# Ppfia4 Liprin-alpha-4 in Rattus norvegicus

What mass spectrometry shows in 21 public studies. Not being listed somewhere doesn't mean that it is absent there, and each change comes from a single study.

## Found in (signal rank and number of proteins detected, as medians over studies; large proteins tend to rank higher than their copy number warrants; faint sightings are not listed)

lateral septum  rank 990 of 3800 (1 study)
cerebellum molecular layer  rank 1300 of 5100 (1 study)
PC12 cells  rank 1200 of 3600 (1 study)
nucleus accumbens  rank 1500 of 5900 (2 studies, 1500 to 1600)
brain  rank 2300 of 5500 (2 studies, 1100 to 3400)
cerebellar white matter  rank 2300 of 4900 (1 study)
hippocampus  rank 2700 of 5200 (6 studies, 1900 to 3100)
spinal cord  rank 2900 of 5500 (4 studies, 2000 to 4700)
medial amygdala  rank 3000 of 4500 (1 study)
bone marrow mesenchymal stromal cells  rank 4000 of 7300 (1 study)
neurointermediate lobe of pituitary  rank 4700 of 7000 (1 study)

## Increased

3 days of differentiation vs undifferentiated myoblasts [membrane-enriched fraction of rat L6 myoblast cell line differentiated into myotubes]: 1.7-fold (n=3)
7-day myotubes vs undifferentiated myoblasts [membrane-enriched fraction of rat L6 myoblast cell line differentiated into myotubes]: 2.1-fold (n=3)

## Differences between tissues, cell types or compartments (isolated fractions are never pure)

liver vs brain [Rattus norvegicus]: 2.1-fold lower (n=8, technical repeats)

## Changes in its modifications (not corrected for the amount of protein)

S579 phosphorylation (Q91Z80): thapsigargin vs untreated [differentiated rat L6 myotubes]: 11-fold higher (n=4)
S603 phosphorylation (Q91Z80): hyperosmotic stress vs untreated [differentiated rat L6 myotubes]: 4.4-fold lower (n=3)
T577 phosphorylation (Q91Z80): thapsigargin vs untreated [differentiated rat L6 myotubes]: quantified only in thapsigargin (n=4)